**TG 20:0_32:1**

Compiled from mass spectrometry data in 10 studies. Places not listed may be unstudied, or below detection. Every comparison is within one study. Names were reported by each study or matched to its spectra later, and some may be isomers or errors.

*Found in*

  blood plasma (Homo sapiens) | 3 studies
  blood serum (Homo sapiens) | 1 study
  umbilical cord blood plasma (Homo sapiens) | 1 study
  MCF-7 cells (Homo sapiens) | 1 study
  T-47D cells (Homo sapiens) | 1 study
  A549 cells (Homo sapiens) | 1 study
  bone marrow-derived macrophages (Mus musculus) | 1 study
  liver (Mus musculus) | 1 study
  white adipose tissue (Myotis lucifugus) | 1 study

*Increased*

  TLR3 ligand (48 h) vs no ligand, both preloaded with acetylated LDL [bone marrow-derived macrophages from male C57BL/6J mice]: 4.4x (n=4)
  TLR4 ligand (48 h) vs no ligand, both preloaded with acetylated LDL [bone marrow-derived macrophages from male C57BL/6J mice]: 4.5x (n=4)
  TLR7 ligand (48 h) vs no ligand, both preloaded with acetylated LDL [bone marrow-derived macrophages from male C57BL/6J mice]: 3.1x (n=4)
  TLR9 ligand (48 h) vs no ligand, both preloaded with acetylated LDL [bone marrow-derived macrophages from male C57BL/6J mice]: 1.8x (n=4)
  TLR2 ligand (24 h) vs untreated [bone marrow-derived macrophages differentiated in culture from C57BL/6J mice]: 2x (n=4)
  TLR3 ligand (24 h) vs untreated [bone marrow-derived macrophages differentiated in culture from C57BL/6J mice]: 1.6x (n=4)
  TLR4 ligand (24 h) vs untreated [bone marrow-derived macrophages differentiated in culture from C57BL/6J mice]: 1.9x (n=4)
  TLR7 ligand (24 h) vs untreated [bone marrow-derived macrophages differentiated in culture from C57BL/6J mice]: 2.1x (n=4); this study has 2 more such comparisons
  TLR2 ligand (48 h) vs untreated [bone marrow-derived macrophages from C57BL/6J mice]: 4.8x (n=4)
  TLR3 ligand (48 h) vs untreated [bone marrow-derived macrophages from C57BL/6J mice]: 32x (n=4)
  TLR4 ligand (48 h) vs untreated [bone marrow-derived macrophages from C57BL/6J mice]: 23x (n=4)
  TLR7 ligand (48 h) vs untreated [bone marrow-derived macrophages from C57BL/6J mice]: 19x (n=4); this study has 2 more such comparisons
  TLR4 ligand vs untreated, in IFNAR knockout cells [bone marrow-derived macrophages from C57BL/6J mice, IFNAR knockout]: quantified only in TLR4 (n=4)
  giredestrant (1 nM, 7 days) vs DMSO [human MCF-7 breast cancer cells]: 1.6x (n=4)
  palbociclib (200 nM, 7 days) vs DMSO [human MCF-7 breast cancer cells]: 1.9x (n=4)
  giredestrant plus palbociclib (7 days) vs DMSO [human MCF-7 breast cancer cells]: 3.6x (n=4)

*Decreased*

  giredestrant (1 nM, 7 days) vs DMSO [human T-47D breast cancer cells]: 2x (n=4)
  palbociclib (200 nM, 7 days) vs DMSO [human T-47D breast cancer cells]: 1.6x (n=4)
  giredestrant plus palbociclib (7 days) vs DMSO [human T-47D breast cancer cells]: 3x (n=4)